Title: Proteome of hearts from 26-day-old Cre-negative Bud23-floxed control mice [1-196 of 1966]

Whole hearts were taken from 26-day-old mice carrying floxed Bud23 alleles but no Mck-Cre transgene, so Bud23 remained intact. These animals served as littermate controls for a cardiac and skeletal muscle knockout of BUD23, a methyltransferase needed for maturation of the small ribosomal subunit. The hearts were rinsed in cold buffer to remove blood before being lysed in SDS.

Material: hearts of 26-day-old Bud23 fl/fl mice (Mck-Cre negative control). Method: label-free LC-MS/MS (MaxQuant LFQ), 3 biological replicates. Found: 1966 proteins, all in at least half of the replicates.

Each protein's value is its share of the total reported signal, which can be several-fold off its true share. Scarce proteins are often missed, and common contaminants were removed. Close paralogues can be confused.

gene name	protein name	share (ppm)
Myh6	Myosin-6	170000
Actc1	Actin, alpha cardiac muscle 1	45000
Ttn	Titin	42000
Atp5f1b	ATP synthase F(1) complex catalytic subunit beta, mitochondrial	34000
Atp5f1a	ATP synthase F(1) complex subunit alpha, mitochondrial	25000
Slc25a4	ADP/ATP translocase 1	24000
Myl3	Myosin light chain 3	16000
Myl2	Myosin regulatory light chain 2, ventricular/cardiac muscle isoform	15000
Atp2a2	Sarcoplasmic/endoplasmic reticulum calcium ATPase 2	14000
Tpm1	Tropomyosin alpha-1 chain	14000
Hadha	Trifunctional enzyme subunit alpha, mitochondrial	13000
Actn2	Alpha-actinin-2	12000
Mb	Myoglobin	11000
Mdh2	Malate dehydrogenase, mitochondrial	11000
Aco2	Aconitate hydratase, mitochondrial	11000
Mybpc3	Myosin-binding protein C, cardiac-type	8800
Ckmt2	Creatine kinase S-type, mitochondrial	8100
Idh2	Isocitrate dehydrogenase [NADP], mitochondrial	7400
Ckm	Creatine kinase M-type	7100
Gapdh	Glyceraldehyde-3-phosphate dehydrogenase	7100
Mtco2	Cytochrome c oxidase subunit 2	6700
Tnnt2	Troponin T, cardiac muscle	6600
Hadhb	Trifunctional enzyme subunit beta, mitochondrial	6500
Got2	Aspartate aminotransferase, mitochondrial	6000
Acaa2	3-ketoacyl-CoA thiolase, mitochondrial	6000
Cs	Citrate synthase, mitochondrial	5100
Acadl	Long-chain specific acyl-CoA dehydrogenase, mitochondrial	5100
Ogdh	2-oxoglutarate dehydrogenase complex component E1	4900
Tnni3	Troponin I, cardiac muscle	4900
Mdh1	Malate dehydrogenase, cytoplasmic	4800
Etfa	Electron transfer flavoprotein subunit alpha, mitochondrial	4600
Uqcrc1	Cytochrome b-c1 complex subunit 1, mitochondrial	4500
Des	Desmin	4200
H4c1	Histone H4	4200
Atp5po	ATP synthase peripheral stalk subunit OSCP, mitochondrial	4100
Acadvl	Very long-chain specific acyl-CoA dehydrogenase, mitochondrial	4100
Cycs	Cytochrome c, somatic	4000
Uqcrc2	Cytochrome b-c1 complex subunit 2, mitochondrial	4000
Srl	Sarcalumenin	3800
Aldoa	Fructose-bisphosphate aldolase A	3800
Ndufs1	NADH-ubiquinone oxidoreductase 75 kDa subunit, mitochondrial	3700
Sdha	Succinate dehydrogenase [ubiquinone] flavoprotein subunit, mitochondrial	3700
Fabp3	Fatty acid-binding protein, heart	3600
Slc25a3	Solute carrier family 25 member 3	3500
Pdhb	Pyruvate dehydrogenase E1 component subunit beta, mitochondrial	3400
Vdac1	Non-selective voltage-gated ion channel VDAC1	3400
Atp5pd	ATP synthase peripheral stalk subunit d, mitochondrial	3400
Hadh	Hydroxyacyl-coenzyme A dehydrogenase, mitochondrial	3300
H2bc4/H2bc18/H2bc9/…	Histone H2B type 1-C/E/G	3300
Cox4i1	Cytochrome c oxidase subunit 4 isoform 1, mitochondrial	3200
Ldhb	L-lactate dehydrogenase B chain	3100
Acsl1	Long-chain-fatty-acid--CoA ligase 1	3100
Eno3	Beta-enolase	3000
Fh	Fumarate hydratase, mitochondrial	3000
Acadm	Medium-chain specific acyl-CoA dehydrogenase, mitochondrial	3000
Pkm	Pyruvate kinase PKM	2900
Idh3a	Isocitrate dehydrogenase [NAD] subunit alpha, mitochondrial	2900
Cox5a	Cytochrome c oxidase subunit 5A, mitochondrial	2800
Eef1a2	Elongation factor 1-alpha 2	2800
Pdha1	Pyruvate dehydrogenase E1 component subunit alpha, somatic form, mitochondrial	2800
Nnt	NAD(P) transhydrogenase, mitochondrial	2700
Tf	Serotransferrin	2700
H2ac20/Hist2h2aa1	Histone H2A type 2-C	2700
Pygm	Glycogen phosphorylase, muscle form	2400
Actb	Actin, cytoplasmic 1	2400
Myom1	Myomesin-1	2400
Got1	Aspartate aminotransferase, cytoplasmic	2300
Acat1	Acetyl-CoA acetyltransferase, mitochondrial	2300
Ndufv1	NADH dehydrogenase [ubiquinone] flavoprotein 1, mitochondrial	2300
Tubb4b/Tubb4a	Tubulin beta-4B chain	2300
Atp5f1c	ATP synthase F(1) complex subunit gamma, mitochondrial	2200
Hspd1	60 kDa heat shock protein, mitochondrial	2200
Hspa8	Heat shock cognate 71 kDa protein	2200
Dlat	Dihydrolipoyllysine-residue acetyltransferase component of pyruvate dehydrogenase complex, mitochondrial	2200
Tpi1	Triosephosphate isomerase	2000
Cox6b1	Cytochrome c oxidase subunit 6B1	2000
Atp5pb	ATP synthase peripheral stalk subunit b, mitochondrial	2000
Pgk1	Phosphoglycerate kinase 1	2000
Etfb	Electron transfer flavoprotein subunit beta	2000
Dld	Dihydrolipoyl dehydrogenase, mitochondrial	1900
Uqcrfs1	Cytochrome b-c1 complex subunit Rieske, mitochondrial	1900
Sucla2	Succinate--CoA ligase [ADP-forming] subunit beta, mitochondrial	1900
Etfdh	Electron transfer flavoprotein-ubiquinone oxidoreductase, mitochondrial	1900
Ndufa4	Cytochrome c oxidase subunit NDUFA4	1800
Tuba1a/Tuba3a	Tubulin alpha-1A chain	1700
H3-3a/H3-5	Histone H3.3	1700
Ndufa9	NADH dehydrogenase [ubiquinone] 1 alpha subcomplex subunit 9, mitochondrial	1700
Immt	MICOS complex subunit Mic60	1700
Decr1	2,4-dienoyl-CoA reductase [(3E)-enoyl-CoA-producing], mitochondrial	1600
Vim	Vimentin	1600
Cpt1b	Carnitine O-palmitoyltransferase 1, muscle isoform	1600
Myl7	Myosin regulatory light chain 2, atrial isoform	1600
Ndufa10	NADH dehydrogenase [ubiquinone] 1 alpha subcomplex subunit 10, mitochondrial	1600
Ryr2	Ryanodine receptor 2	1600
Ldb3	LIM domain-binding protein 3	1600
Ldha	L-lactate dehydrogenase A chain	1600
Ndufs2	NADH dehydrogenase [ubiquinone] iron-sulfur protein 2, mitochondrial	1500
Eci1	Enoyl-CoA delta isomerase 1, mitochondrial	1500
Casq2	Calsequestrin-2	1500
Cox6c	Cytochrome c oxidase subunit 6C	1500
Cyc1	Cytochrome c1, heme protein, mitochondrial	1500
Ak1	Adenylate kinase isoenzyme 1	1400
Sdhb	Succinate dehydrogenase [ubiquinone] iron-sulfur subunit, mitochondrial	1400
Hsp90ab1	Heat shock protein HSP 90-beta	1400
Sptan1	Spectrin alpha chain, non-erythrocytic 1	1400
Atp5mg	ATP synthase F(0) complex subunit g, mitochondrial	1400
Atp1a1	Sodium/potassium-transporting ATPase subunit alpha-1	1400
Slc25a5	ADP/ATP translocase 2	1400
Hspa9	Stress-70 protein, mitochondrial	1400
Fabp4	Fatty acid-binding protein, adipocyte	1300
Atp5mf	ATP synthase F(0) complex subunit f, mitochondrial	1300
Vdac2	Non-selective voltage-gated ion channel VDAC2	1300
Ndufs3	NADH dehydrogenase [ubiquinone] iron-sulfur protein 3, mitochondrial	1300
Idh3g	Isocitrate dehydrogenase [NAD] subunit gamma 1, mitochondrial	1200
Nme2	Nucleoside diphosphate kinase B	1200
Pgam2	Phosphoglycerate mutase 2	1200
Gpi	Glucose-6-phosphate isomerase	1200
Sptbn1	Spectrin beta chain, non-erythrocytic 1	1200
Anxa6	Annexin A6	1200
Tnnc1	Troponin C, slow skeletal and cardiac muscles	1200
Tufm	Elongation factor Tu, mitochondrial	1200
Eef2	Elongation factor 2	1100
Vcl	Vinculin	1100
Cryab	Alpha-crystallin B chain	1100
Oxct1	Succinyl-CoA:3-ketoacid coenzyme A transferase 1, mitochondrial	1100
Myl4	Myosin light chain 4	1100
Pfkm	ATP-dependent 6-phosphofructokinase, muscle type	1100
Sod2	Superoxide dismutase [Mn], mitochondrial	1100
Slc25a12	Electrogenic aspartate/glutamate antiporter SLC25A12, mitochondrial	1100
Ndrg2	Protein NDRG2	1100
Slc25a11	Mitochondrial 2-oxoglutarate/malate carrier protein	1000
Hspg2	Basement membrane-specific heparan sulfate proteoglycan core protein	1000
Trim72	Tripartite motif-containing protein 72	970
Suclg1	Succinate--CoA ligase [ADP/GDP-forming] subunit alpha, mitochondrial	970
Acads	Short-chain specific acyl-CoA dehydrogenase, mitochondrial	970
Dsp	Desmoplakin	960
Acot2	Acyl-coenzyme A thioesterase 2, mitochondrial	940
Flnc	Filamin-C	920
Uqcrb	Cytochrome b-c1 complex subunit 7	910
Uqcrh	Cytochrome b-c1 complex subunit 6, mitochondrial	910
Fhl2	Four and a half LIM domains protein 2	910
Csrp3	Cysteine and glycine-rich protein 3	910
Eno1	Alpha-enolase	900
Vcp	Transitional endoplasmic reticulum ATPase	900
Myoz2	Myozenin-2	900
Nipsnap2	Protein NipSnap homolog 2	880
Echs1	Enoyl-CoA hydratase, mitochondrial	860
Uqcrq	Cytochrome b-c1 complex subunit 8	840
Dlst	Dihydrolipoyllysine-residue succinyltransferase component of 2-oxoglutarate dehydrogenase complex, mitochondrial	840
Phb2	Prohibitin-2	840
Lrpprc	Leucine-rich PPR motif-containing protein, mitochondrial	840
Cox7a1	Cytochrome c oxidase subunit 7A1, mitochondrial	830
Myh3	Myosin-3	830
Ndufa13	NADH dehydrogenase [ubiquinone] 1 alpha subcomplex subunit 13	830
Mtco1	Cytochrome c oxidase subunit 1	830
Pygb	Glycogen phosphorylase, brain form	820
Ndufa12	NADH dehydrogenase [ubiquinone] 1 alpha subcomplex subunit 12	820
Lama2	Laminin subunit alpha-2	810
Gatd3	Glutamine amidotransferase-like class 1 domain-containing protein 3, mitochondrial	800
Phb1	Prohibitin 1	790
Vdac3	Non-selective voltage-gated ion channel VDAC3	770
Cpt2	Carnitine O-palmitoyltransferase 2, mitochondrial	760
Atp5me	ATP synthase F(0) complex subunit e, mitochondrial	760
Ywhae	14-3-3 protein epsilon	750
Hk1	Hexokinase-1	750
Ndufb10	NADH dehydrogenase [ubiquinone] 1 beta subcomplex subunit 10	740
Plec	Plectin	740
Ndufv2	NADH dehydrogenase [ubiquinone] flavoprotein 2, mitochondrial	730
Slc25a13	Electrogenic aspartate/glutamate antiporter SLC25A13, mitochondrial	720
Myh9	Myosin-9	710
Prdx5	Peroxiredoxin-5, mitochondrial	680
Pgm1	Phosphoglucomutase-1	680
Ndufs8	NADH dehydrogenase [ubiquinone] iron-sulfur protein 8, mitochondrial	670
Crip2	Cysteine-rich protein 2	670
Apoa1	Apolipoprotein A-I	670
Rps27a/Uba52/Ubb/…	Ubiquitin-ribosomal protein eS31 fusion protein	660
Obscn	Obscurin	650
Cd36	Platelet glycoprotein 4	650
Tpm3	Tropomyosin alpha-3 chain	650
Ndufa8	NADH dehydrogenase [ubiquinone] 1 alpha subcomplex subunit 8	640
Hspa5	Endoplasmic reticulum chaperone BiP	630
Cltc	Clathrin heavy chain 1	630
Ndufb9	NADH dehydrogenase [ubiquinone] 1 beta subcomplex subunit 9	620
Fasn	Fatty acid synthase	610
Fgb	Fibrinogen beta chain	610
Ehd4	EH domain-containing protein 4	590
Serpinh1	Serpin H1	590
Lrrk1	Leucine-rich repeat serine/threonine-protein kinase 1	590
Prdx3	Thioredoxin-dependent peroxide reductase, mitochondrial	590
Eef1a1	Elongation factor 1-alpha 1	580
Lamc1	Laminin subunit gamma-1	580
Mpc2	Mitochondrial pyruvate carrier 2	580
Prdx1	Peroxiredoxin-1	570
Prdx2	Peroxiredoxin-2	570
Ndufab1	Acyl carrier protein, mitochondrial	570
Anxa5	Annexin A5	560

The most abundant proteins are sarcomeric components such as cardiac myosin heavy chain, cardiac actin, titin and the myosin light chains, together with many mitochondrial enzymes of oxidative phosphorylation, the citric acid cycle and fatty acid oxidation, which fits a heart that relies on mitochondria for its energy.